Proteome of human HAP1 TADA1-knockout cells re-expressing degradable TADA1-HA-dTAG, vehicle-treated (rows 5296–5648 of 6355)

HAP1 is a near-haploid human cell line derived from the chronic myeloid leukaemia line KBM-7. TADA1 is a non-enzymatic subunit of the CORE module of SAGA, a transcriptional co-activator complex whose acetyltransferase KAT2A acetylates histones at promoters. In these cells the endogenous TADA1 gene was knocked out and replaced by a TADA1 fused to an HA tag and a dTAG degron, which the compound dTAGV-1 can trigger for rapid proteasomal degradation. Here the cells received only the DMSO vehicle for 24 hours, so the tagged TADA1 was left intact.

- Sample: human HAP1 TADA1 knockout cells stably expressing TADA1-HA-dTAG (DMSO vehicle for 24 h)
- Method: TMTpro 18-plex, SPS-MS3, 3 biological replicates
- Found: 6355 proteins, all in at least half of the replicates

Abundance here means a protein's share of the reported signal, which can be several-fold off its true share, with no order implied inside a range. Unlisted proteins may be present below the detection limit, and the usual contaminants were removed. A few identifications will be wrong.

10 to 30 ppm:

| Gene | Protein name |
| --- | --- |
| ABLIM1 | Actin-binding LIM protein 1 |
| ABRAXAS1 | BRCA1-A complex subunit Abraxas 1 |
| ACAD8 | Isobutyryl-CoA dehydrogenase, mitochondrial |
| AEBP2 | Zinc finger protein AEBP2 |
| AGO1 | Protein argonaute-1 |
| AKAP10 | A-kinase anchor protein 10, mitochondrial |
| AKTIP | AKT-interacting protein |
| ALG10/ALG10B | Dol-P-Glc:Glc(2)Man(9)GlcNAc(2)-PP-Dol alpha-1,2-glucosyltransferase |
| ALG8 | Dolichyl pyrophosphate Glc1Man9GlcNAc2 alpha-1,3-glucosyltransferase |
| AMDHD2 | N-acetylglucosamine-6-phosphate deacetylase |
| AMMECR1/AMMECR1L | Nuclear protein AMMECR1 |
| ANKRD46 | Ankyrin repeat domain-containing protein 46 |
| AP4B1 | AP-4 complex subunit beta-1 |
| AP4E1 | AP-4 complex subunit epsilon-1 |
| APBA2/APBA1 | Amyloid-beta A4 precursor protein-binding family A member 2 |
| APBA3 | Amyloid-beta A4 precursor protein-binding family A member 3 |
| ARFGAP3 | ADP-ribosylation factor GTPase-activating protein 3 |
| ARFRP1 | ADP-ribosylation factor-related protein 1 |
| ARHGAP12 | Rho GTPase-activating protein 12 |
| ARHGAP21 | Rho GTPase-activating protein 21 |
| ARVCF | Splicing regulator ARVCF |
| ASAP2 | Arf-GAP with SH3 domain, ANK repeat and PH domain-containing protein 2 |
| ASB3 | Ankyrin repeat and SOCS box protein 3 |
| ASH1L | Histone-lysine N-methyltransferase ASH1L |
| ATAT1 | Alpha-tubulin N-acetyltransferase 1 |
| ATXN3 | Ataxin-3 |
| AUTS2 | Autism susceptibility gene 2 protein |
| AVL9 | Late secretory pathway protein AVL9 homolog |
| BARD1 | BRCA1-associated RING domain protein 1 |
| BCL2L12 | Bcl-2-like protein 12 |
| BECN1 | Beclin-1 |
| BET1 | BET1 homolog |
| BLOC1S3 | Biogenesis of lysosome-related organelles complex 1 subunit 3 |
| BLOC1S6 | Biogenesis of lysosome-related organelles complex 1 subunit 6 |
| BNIP2 | BCL2/adenovirus E1B 19 kDa protein-interacting protein 2 |
| BOD1 | Biorientation of chromosomes in cell division protein 1 |
| BORCS5 | BLOC-1-related complex subunit 5 |
| BRCA2 | Breast cancer type 2 susceptibility protein |
| BRI3BP | BRI3-binding protein |
| BTBD2 | BTB/POZ domain-containing protein 2 |
| C11orf68 | UPF0696 protein C11orf68 |
| C19orf47 | Uncharacterized protein C19orf47 |
| C1orf198 | Uncharacterized protein C1orf198 |
| C8orf82 | UPF0598 protein C8orf82 |
| CAMK4 | Calcium/calmodulin-dependent protein kinase type IV |
| CASP2 | Caspase-2 |
| CAVIN1 | Caveolae-associated protein 1 |
| CCDC71 | Coiled-coil domain-containing protein 71 |
| CCDC93 | Coiled-coil domain-containing protein 93 |
| CCDC97 | Coiled-coil domain-containing protein 97 |
| CCNYL1 | Cyclin-Y-like protein 1 |
| CD99 | CD99 antigen |
| CDC26 | Anaphase-promoting complex subunit CDC26 |
| CDC42BPA | Serine/threonine-protein kinase MRCK alpha |
| CDIPT | CDP-diacylglycerol--inositol 3-phosphatidyltransferase |
| CDK8/CDK19 | Cyclin-dependent kinase 8 |
| CDKN2C | Cyclin-dependent kinase 4 inhibitor C |
| CEBPZOS | Protein CEBPZOS |
| CENPM | Centromere protein M |
| CENPVL2/CENPVL3/CENPVL1 | Centromere protein V-like protein 2 |
| CEP112 | Centrosomal protein of 112 kDa |
| CEP164 | Centrosomal protein of 164 kDa |
| CIAO2B | Cytosolic iron-sulfur assembly component 2B |
| CISD3 | CDGSH iron-sulfur domain-containing protein 3, mitochondrial |
| CKS1B | Cyclin-dependent kinases regulatory subunit 1 |
| CNNM3 | Metal transporter CNNM3 |
| CORO2A | Coronin-2A |
| COX11 | Cytochrome c oxidase assembly protein COX11, mitochondrial |
| COX20 | Cytochrome c oxidase assembly protein COX20, mitochondrial |
| COX6A1 | Cytochrome c oxidase subunit 6A1, mitochondrial |
| CRADD | Death domain-containing protein CRADD |
| CRBN | Protein cereblon |
| CRELD1 | Protein disulfide isomerase CRELD1 |
| CSNK1G1 | Casein kinase I isoform gamma-1 |
| CYB561 | Transmembrane ascorbate-dependent reductase CYB561 |
| CYBA | Cytochrome b-245 light chain |
| CYTH2/CYTH1/CYTH3 | Cytohesin-2 |
| DBNDD1 | Dysbindin domain-containing protein 1 |
| DCAF8 | DDB1- and CUL4-associated factor 8 |
| DENND11 | DENN domain-containing protein 11 |
| DENND5A | DENN domain-containing protein 5A |
| DENND6A | Protein DENND6A |
| DEPDC1B/DEPDC1 | DEP domain-containing protein 1B |
| DERL1 | Derlin-1 |
| DESI2 | Deubiquitinase DESI2 |
| DGKH | Diacylglycerol kinase eta |
| DGKZ | Diacylglycerol kinase zeta |
| DHRS3 | Short-chain dehydrogenase/reductase 3 |
| DMAC2L | ATP synthase subunit s, mitochondrial |
| DNAJB5 | DnaJ homolog subfamily B member 5 |
| DNAJC1 | DnaJ homolog subfamily C member 1 |
| DNAJC30 | DnaJ homolog subfamily C member 30, mitochondrial |
| DOCK11 | Dedicator of cytokinesis protein 11 |
| DOCK4 | Dedicator of cytokinesis protein 4 |
| DOCK6 | Dedicator of cytokinesis protein 6 |
| DOLPP1 | Dolichyldiphosphatase 1 |
| DONSON | Protein downstream neighbor of Son |
| DOP1B | Protein DOP1B |
| DPH7 | Diphthine methyltransferase |
| DTD2 | D-aminoacyl-tRNA deacylase 2 |
| DVL1/DVL1P1 | Segment polarity protein dishevelled homolog DVL-1 |
| DYNC2I1 | Cytoplasmic dynein 2 intermediate chain 1 |
| EAPP | E2F-associated phosphoprotein |
| EIF5A2 | Eukaryotic translation initiation factor 5A-2 |
| EME1 | Structure-specific endonuclease subunit EME1 |
| EPHA4 | Ephrin type-A receptor 4 |
| ERVK-25/ERVK-9/HERVK_113/… | Endogenous retrovirus group K member 25 Env polyprotein |
| FAM234A | Protein FAM234A |
| FBRS | Probable fibrosin-1 |
| FBRSL1 | Fibrosin-1-like protein |
| FBXO11 | F-box only protein 11 |
| FBXO38 | F-box only protein 38 |
| FPGT | Fucose-1-phosphate guanylyltransferase |
| FREM2 | FRAS1-related extracellular matrix protein 2 |
| FRRS1 | Ferric-chelate reductase 1 |
| GAB1 | GRB2-associated-binding protein 1 |
| GIT2 | ARF GTPase-activating protein GIT2 |
| GMEB1 | Glucocorticoid modulatory element-binding protein 1 |
| GMEB2 | Glucocorticoid modulatory element-binding protein 2 |
| GOLM2 | Protein GOLM2 |
| GPS2 | G protein pathway suppressor 2 |
| GSKIP | GSK3B-interacting protein |
| HAUS7 | HAUS augmin-like complex subunit 7 |
| HDAC3 | Histone deacetylase 3 |
| HELZ | Probable helicase with zinc finger domain |
| HLA-B | HLA class I histocompatibility antigen, B alpha chain |
| HMBOX1 | Homeobox-containing protein 1 |
| HOMER1 | Homer protein homolog 1 |
| HOOK2 | Protein Hook homolog 2 |
| HPS1 | BLOC-3 complex member HPS1 |
| HPS3 | BLOC-2 complex member HPS3 |
| ICE2 | Little elongation complex subunit 2 |
| INO80 | Chromatin-remodeling ATPase INO80 |
| INPP1 | Inositol polyphosphate 1-phosphatase |
| INPP5K/INPP5J | Inositol polyphosphate 5-phosphatase K |
| INTS15 | Integrator complex subunit 15 |
| IQSEC1 | IQ motif and SEC7 domain-containing protein 1 |
| ITM2B | Integral membrane protein 2B |
| ITPRIP | Inositol 1,4,5-trisphosphate receptor-interacting protein |
| KAT14 | Cysteine-rich protein 2-binding protein |
| KBTBD6 | Kelch repeat and BTB domain-containing protein 6 |
| KCTD3 | BTB/POZ domain-containing protein KCTD3 |
| KDM5A | Lysine-specific demethylase 5A |
| KHDRBS3 | KH domain-containing, RNA-binding, signal transduction-associated protein 3 |
| KIAA0930 | Uncharacterized protein KIAA0930 |
| KIAA2013 | Uncharacterized protein KIAA2013 |
| KLHL18 | Kelch-like protein 18 |
| KPNA5 | Importin subunit alpha-6 |
| LCOR | Ligand-dependent corepressor |
| LGALS3 | Galectin-3 |
| LGALS8 | Galectin-8 |
| LIN37 | Protein lin-37 homolog |
| LPP | Lipoma-preferred partner |
| LRRC20 | Leucine-rich repeat-containing protein 20 |
| LRRC8A | Volume-regulated anion channel subunit LRRC8A |
| LSM11 | U7 snRNA-associated Sm-like protein LSm11 |
| MAPKAPK2 | MAP kinase-activated protein kinase 2 |
| MAPKAPK5 | MAP kinase-activated protein kinase 5 |
| MBOAT2 | Membrane-bound glycerophospholipid O-acyltransferase 2 |
| MCRS1 | Microspherule protein 1 |
| MCUB | Calcium uniporter regulatory subunit MCUb, mitochondrial |
| MEAK7 | MTOR-associated protein MEAK7 |
| MED13L | Mediator of RNA polymerase II transcription subunit 13-like |
| METAP1D | Methionine aminopeptidase 1D, mitochondrial |
| MEX3A | RNA-binding protein MEX3A |
| MFSD10 | Major facilitator superfamily domain-containing protein 10 |
| MIB1 | E3 ubiquitin-protein ligase MIB1 |
| MLXIP | MLX-interacting protein |
| MPP7 | MAGUK p55 subfamily member 7 |
| MSL1 | Male-specific lethal 1 homolog |
| MT-ND5 | NADH-ubiquinone oxidoreductase chain 5 |
| MTFR1L | Mitochondrial fission regulator 1-like |
| MTHFSD | Methenyltetrahydrofolate synthase domain-containing protein |
| MTMR3 | Phosphatidylinositol-3,5-bisphosphate 3-phosphatase MTMR3 |
| MUTYH | Adenine DNA glycosylase |
| MVB12B | Multivesicular body subunit 12B |
| MYBL2 | Myb-related protein B |
| MYORG | Myogenesis-regulating glycosidase |
| N4BP2 | NEDD4-binding protein 2 |
| NAB2 | NGFI-A-binding protein 2 |
| NABP2 | SOSS complex subunit B1 |
| NAGK | N-acetyl-D-glucosamine kinase |
| NAGLU | Alpha-N-acetylglucosaminidase |
| NAV1 | Neuron navigator 1 |
| NCBP2AS2 | Protein NCBP2AS2 |
| NCOA3 | Nuclear receptor coactivator 3 |
| NDUFV3 | NADH dehydrogenase [ubiquinone] flavoprotein 3, mitochondrial |
| NFATC1 | Nuclear factor of activated T-cells, cytoplasmic 1 |
| NFATC3 | Nuclear factor of activated T-cells, cytoplasmic 3 |
| NFIX/NFIA | Nuclear factor 1 X-type |
| NHSL3 | NHS-like protein 3 |
| NID1 | Nidogen-1 |
| NIT1 | Deaminated glutathione amidase |
| NME3 | Nucleoside diphosphate kinase 3 |
| NME6 | Nucleoside diphosphate kinase 6 |
| NOL12 | Nucleolar protein 12 |
| NR2C2 | Nuclear receptor subfamily 2 group C member 2 |
| NR2C2AP | Nuclear receptor 2C2-associated protein |
| NRBF2 | Nuclear receptor-binding factor 2 |
| PACC1 | Proton-activated chloride channel |
| PACS1 | Phosphofurin acidic cluster sorting protein 1 |
| PALB2 | Partner and localizer of BRCA2 |
| PALM3 | Paralemmin-3 |
| PARL | Presenilin-associated rhomboid-like protein, mitochondrial |
| PBX2 | Pre-B-cell leukemia transcription factor 2 |
| PC | Pyruvate carboxylase, mitochondrial |
| PCBD1 | Pterin-4-alpha-carbinolamine dehydratase |
| PCCA | Propionyl-CoA carboxylase alpha chain, mitochondrial |
| PCDHGC3 | Protocadherin gamma-C3 |
| PCGF3 | Polycomb group RING finger protein 3 |
| PDZD8 | PDZ domain-containing protein 8 |
| PEX11B | Peroxisomal membrane protein 11B |
| PGM2L1 | Glucose 1,6-bisphosphate synthase |
| PHC3 | Polyhomeotic-like protein 3 |
| PHF20L1 | PHD finger protein 20-like protein 1 |
| PIK3C2B | Phosphatidylinositol 4-phosphate 3-kinase C2 domain-containing subunit beta |
| PIK3CA | Phosphatidylinositol 4,5-bisphosphate 3-kinase catalytic subunit alpha isoform |
| PIKFYVE | 1-phosphatidylinositol 3-phosphate 5-kinase |
| PJA1 | E3 ubiquitin-protein ligase Praja-1 |
| PKP2 | Plakophilin-2 |
| PLD2 | Phospholipase D2 |
| PLD3 | 5'-3' exonuclease PLD3 |
| PLEKHF2 | Pleckstrin homology domain-containing family F member 2 |
| PLSCR1 | Phospholipid scramblase 1 |
| PNMA1 | Paraneoplastic antigen Ma1 |
| PNPLA8 | Calcium-independent phospholipase A2-gamma |
| POLG2 | DNA polymerase subunit gamma-2 |
| POLR1H | DNA-directed RNA polymerase I subunit RPA12 |
| POLR2K | DNA-directed RNA polymerases I, II, and III subunit RPABC4 |
| POLR3K | DNA-directed RNA polymerase III subunit RPC10 |
| PPM1E | Protein phosphatase 1E |
| PPP1CA | Serine/threonine-protein phosphatase PP1-alpha catalytic subunit |
| PPP1CC | Serine/threonine-protein phosphatase PP1-gamma catalytic subunit |
| PPP3CC | Serine/threonine-protein phosphatase 2B catalytic subunit gamma isoform |
| PPT2 | Lysosomal thioesterase PPT2 |
| PRDM2 | PR domain zinc finger protein 2 |
| PRKAA2 | 5'-AMP-activated protein kinase catalytic subunit alpha-2 |
| PRKCE/PRKCH | Protein kinase C epsilon type |
| PRKD2 | Serine/threonine-protein kinase D2 |
| PRR12 | Proline-rich protein 12 |
| PRXL2B | Prostamide/prostaglandin F synthase |
| PTP4A2 | Protein tyrosine phosphatase type IVA 2 |
| PTTG1IP | Pituitary tumor-transforming gene 1 protein-interacting protein |
| PUDP | Pseudouridine-5'-phosphatase |
| PXMP4 | Peroxisomal membrane protein 4 |
| RAB27A | Ras-related protein Rab-27A |
| RAB29 | Ras-related protein Rab-7L1 |
| RAB43 | Ras-related protein Rab-43 |
| RABAC1 | Prenylated Rab acceptor protein 1 |
| RABL2B/RABL2A | Rab-like protein 2B |
| RADIL | Ras-associating and dilute domain-containing protein |
| RAPGEF1 | Rap guanine nucleotide exchange factor 1 |
| RAVER2 | Ribonucleoprotein PTB-binding 2 |
| RBM38/RBM24 | RNA-binding protein 38 |
| RC3H1/RC3H2 | Roquin-1 |
| RCC1L | RCC1-like G exchanging factor-like protein |
| RCHY1 | RING finger and CHY zinc finger domain-containing protein 1 |
| RETREG3 | Reticulophagy regulator 3 |
| RFLNB | Refilin-B |
| RICTOR | Rapamycin-insensitive companion of mTOR |
| RING1 | E3 ubiquitin-protein ligase RING1 |
| RMI2 | RecQ-mediated genome instability protein 2 |
| RNF13 | E3 ubiquitin-protein ligase RNF13 |
| RNPC3 | RNA-binding region-containing protein 3 |
| RP9 | Retinitis pigmentosa 9 protein |
| RRAGD | Ras-related GTP-binding protein D |
| RTL8C/RTL8A/RTL8B | Retrotransposon Gag-like protein 8C |
| RXRB | Retinoic acid receptor RXR-beta |
| SALL2 | Sal-like protein 2 |
| SAP130 | Histone deacetylase complex subunit SAP130 |
| SATB2 | DNA-binding protein SATB2 |
| SCLT1 | Sodium channel and clathrin linker 1 |
| SDC1 | Syndecan-1 |
| SDF2 | Stromal cell-derived factor 2 |
| SENP1 | Sentrin-specific protease 1 |
| SENP6 | Sentrin-specific protease 6 |
| SIRT2 | NAD-dependent protein deacetylase sirtuin-2 |
| SKI | Ski oncogene |
| SLC30A6 | Zinc transporter 6 |
| SLC30A7 | Zinc transporter 7 |
| SLC43A2 | Large neutral amino acids transporter small subunit 4 |
| SLC4A2 | Anion exchange protein 2 |
| SMIM13 | Small integral membrane protein 13 |
| SNAPC4 | snRNA-activating protein complex subunit 4 |
| SNAPC5 | snRNA-activating protein complex subunit 5 |
| SNRNP27 | U4/U6.U5 small nuclear ribonucleoprotein 27 kDa protein |
| SNRPF | Small nuclear ribonucleoprotein F |
| SNX8 | Sorting nexin-8 |
| SPINT1 | Kunitz-type protease inhibitor 1 |
| SPTBN4 | Spectrin beta chain, non-erythrocytic 4 |
| SRC | Proto-oncogene tyrosine-protein kinase Src |
| SRR | Serine racemase |
| ST6GAL1 | Beta-galactoside alpha-2,6-sialyltransferase 1 |
| STBD1 | Starch-binding domain-containing protein 1 |
| STC2 | Stanniocalcin-2 |
| STK11IP | Serine/threonine-protein kinase 11-interacting protein |
| STX17 | Syntaxin-17 |
| STX6 | Syntaxin-6 |
| SUGCT | Succinyl-CoA:glutarate CoA-transferase |
| SUSD5 | Sushi domain-containing protein 5 |
| TAF8 | Transcription initiation factor TFIID subunit 8 |
| TAF9B | Transcription initiation factor TFIID subunit 9B |
| TBL1X/TBL1Y | F-box-like/WD repeat-containing protein TBL1X |
| TBPL1 | TATA box-binding protein-like 1 |
| TDRD7 | Tudor domain-containing protein 7 |
| TEAD1 | Transcriptional enhancer factor TEF-1 |
| TECPR1 | Tectonin beta-propeller repeat-containing protein 1 |
| TFE3 | Transcription factor E3 |
| TGFB1 | Transforming growth factor beta-1 proprotein |
| THAP11 | THAP domain-containing protein 11 |
| TIMM29 | Mitochondrial import inner membrane translocase subunit Tim29 |
| TINF2 | TERF1-interacting nuclear factor 2 |
| TLE5 | TLE family member 5 |
| TMEM106B | Transmembrane protein 106B |
| TMEM147 | BOS complex subunit TMEM147 |
| TMEM160 | Transmembrane protein 160 |
| TMEM237 | Transmembrane protein 237 |
| TMEM65 | Transmembrane protein 65 |
| TNFAIP8 | Tumor necrosis factor alpha-induced protein 8 |
| TP53I3 | Quinone oxidoreductase PIG3 |
| TPBG | Trophoblast glycoprotein |
| TPD52L1 | Tumor protein D53 |
| TRAPPC2B/TRAPPC2 | Trafficking protein particle complex subunit 2B |
| TRMT61B | tRNA (adenine(58)-N(1))-methyltransferase, mitochondrial |
| TRPM4 | Transient receptor potential cation channel subfamily M member 4 |
| TRPT1 | tRNA 2'-phosphotransferase 1 |
| TSEN15 | tRNA-splicing endonuclease subunit Sen15 |
| TSPYL1 | Testis-specific Y-encoded-like protein 1 |
| TTC38 | Tetratricopeptide repeat protein 38 |
| TUSC1 | Tumor suppressor candidate gene 1 protein |
| UBAC2 | Ubiquitin-associated domain-containing protein 2 |
| UBE2J1 | Ubiquitin-conjugating enzyme E2 J1 |
| UBN1 | Ubinuclein-1 |
| UEVLD | Ubiquitin-conjugating enzyme E2 variant 3 |
| UNG | Uracil-DNA glycosylase |
| UQCC1 | Ubiquinol-cytochrome c reductase complex assembly factor 1 |
| USF1 | Upstream stimulatory factor 1 |
| USP40 | Ubiquitin carboxyl-terminal hydrolase 40 |
| VMA21 | Vacuolar ATPase assembly integral membrane protein VMA21 |
| VPS37C | Vacuolar protein sorting-associated protein 37C |
| VPS72 | Vacuolar protein sorting-associated protein 72 homolog |
| VTI1B | Vesicle transport through interaction with t-SNAREs homolog 1B |
| WASF3 | Actin-binding protein WASF3 |
| WDR35 | WD repeat-containing protein 35 |
| WEE1 | Wee1-like protein kinase |
| YBX2 | Y-box-binding protein 2 |
| YIPF3 | Protein YIPF3 |
| ZBTB24 | Zinc finger and BTB domain-containing protein 24 |
| ZFAND2B | AN1-type zinc finger protein 2B |
| ZNF292 | Zinc finger protein 292 |
| ZNF316 | Zinc finger protein 316 |
| ZNF460 | Zinc finger protein 460 |
| ZRANB3 | DNA annealing helicase and endonuclease ZRANB3 |